# Gallus gallus A0A3Q3AJD3 – WH1 domain-containing protein

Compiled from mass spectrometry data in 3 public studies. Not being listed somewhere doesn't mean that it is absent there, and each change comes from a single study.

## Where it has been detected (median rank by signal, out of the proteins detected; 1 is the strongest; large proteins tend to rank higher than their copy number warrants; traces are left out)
bursa of Fabricius (Gallus gallus with Reticuloendotheliosis virus): rank 2900 of 5600 (1 study)
midbrain: rank 3800 of 5800 (1 study)
chondrogenic micromass culture: rank 4000 of 5900 (1 study)

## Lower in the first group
day 6 vs day 1 of chondrogenic culture, in chondrogenic micromass cultures from chicken embryonic limb bud chondroprogenitor cells: 4.3x (n=3)